## ptrh1, Peptidyl-tRNA hydrolase 1 homolog in Danio rerio

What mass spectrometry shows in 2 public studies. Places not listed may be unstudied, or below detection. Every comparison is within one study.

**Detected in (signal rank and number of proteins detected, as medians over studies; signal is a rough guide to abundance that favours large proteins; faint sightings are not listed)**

- larval trunk  rank 1100 of 5700 (1 study)
- PAC2 cells  rank 4300 of 6400 (1 study)

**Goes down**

- day 28 (late stationary phase) vs day 4 (early exponential phase) — zebrafish PAC2 embryonic cell line cultured cells — 1.6-fold (n=3)